**Vanilloylcaffeoyltartaric acid**

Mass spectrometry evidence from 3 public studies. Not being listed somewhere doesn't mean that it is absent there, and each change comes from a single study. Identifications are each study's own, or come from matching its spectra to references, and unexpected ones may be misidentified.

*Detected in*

- mother bulb (Corydalis yanhusuo) [1 study]
- son bulb (Corydalis yanhusuo) [1 study]
- fruit (Eriobotrya japonica) [1 study]
- fruit (Prunus armeniaca) [1 study]

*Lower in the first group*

- maturity period vs expansion period — son bulbs of field-grown Corydalis yanhusuo — 3500x (n=3)